# PG 18:1_20:4

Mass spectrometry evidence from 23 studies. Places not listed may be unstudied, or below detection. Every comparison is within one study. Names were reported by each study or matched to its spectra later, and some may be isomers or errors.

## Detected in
  liver (Mus musculus) — 4 studies
  left ventricle (Homo sapiens) — 2 studies
  basal ganglia (Mus musculus) — 2 studies
  cerebellum (Mus musculus) — 2 studies
  cerebral cortex (Mus musculus) — 2 studies
  hippocampus (Mus musculus) — 2 studies
  hypothalamus (Mus musculus) — 2 studies
  medulla (Mus musculus) — 2 studies
  midbrain (Mus musculus) — 2 studies
  olfactory bulb (Mus musculus) — 2 studies
  pons (Mus musculus) — 2 studies
  thalamus (Mus musculus) — 2 studies
  subcutaneous adipose tissue (Homo sapiens) — 1 study
  visceral adipose tissue (Homo sapiens) — 1 study
  A549 cells (Homo sapiens) — 1 study
  A549 cells (Homo sapiens with Rickettsia parkeri) — 1 study
  hippocampus (Homo sapiens) — 1 study
  aortic valve (Homo sapiens) — 1 study
  MIA PaCa-2 cells (Homo sapiens) — 1 study
  PANC-1 cells (Homo sapiens) — 1 study
  RCC4 cells (Homo sapiens) — 1 study
  brain (Mus musculus) — 1 study
  lung airways (Mus musculus) — 1 study
  lung (Mus musculus) — 1 study
  lung (Mus musculus with Mycobacterium tuberculosis) — 1 study
  heart (Mus musculus) — 1 study
  liver tumor (Mus musculus) — 1 study
  bone marrow-derived macrophages (Mus musculus) — 1 study
  lung (Rattus norvegicus) — 1 study
  optic tectum (Xenopus laevis) — 1 study

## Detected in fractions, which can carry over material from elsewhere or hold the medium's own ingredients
  skeletal muscle, mitochondria (Mus musculus) — 1 study

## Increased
  house dust mite sensitization vs saline, filtered air — microdissected lung airways of adult male BALB/c mice — 2.2× (n=8)
  gemcitabine-resistant vs control — human Panc1 pancreatic ductal adenocarcinoma cells — 3.7× (n=3)

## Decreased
  LPS plus IFNγ vs untreated — bone marrow-derived macrophages from mice — 2.9× (n=4)